**bun62, UBP9-binding protein bun62, Schizosaccharomyces pombe**

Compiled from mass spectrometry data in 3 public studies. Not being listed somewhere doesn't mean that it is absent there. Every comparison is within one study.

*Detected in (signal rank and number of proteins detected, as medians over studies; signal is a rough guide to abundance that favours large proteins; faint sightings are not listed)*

cultured cells	rank 2200 of 3600 (1 study)

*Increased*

Schizosaccharomyces pombe whole-cell lysates; phosphate-free medium for 8 h vs before starvation: 1.8x
Schizosaccharomyces pombe whole-cell lysates; phosphate-free medium for 12 h vs before starvation: 1.9x
Schizosaccharomyces pombe whole-cell lysates; phosphate-free medium for 24 h vs before starvation: 1.8x
culture medium of Schizosaccharomyces pombe cells grown in defined synthetic medium for 12 h; phosphate starvation for 12 h vs phosphate-replete medium: 2x (n=3)